## SPRR2E, Small proline-rich protein 2E, Homo sapiens

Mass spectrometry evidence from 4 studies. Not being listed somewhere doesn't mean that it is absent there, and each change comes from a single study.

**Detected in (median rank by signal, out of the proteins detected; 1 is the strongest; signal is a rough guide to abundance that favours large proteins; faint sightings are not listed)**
sputum; #420 of 960 (1 study)
skin organoid epidermis; #4100 of 7100 (1 study)

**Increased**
full-thickness skin biopsies from leg wounds of healthy older adults; 7 days after wounding vs 1 day after wounding: 1.6× (n=14)

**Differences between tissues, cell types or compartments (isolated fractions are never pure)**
Homo sapiens; cultured fibroblasts vs cultured keratinocytes: quantified only in keratinocytes (n=5)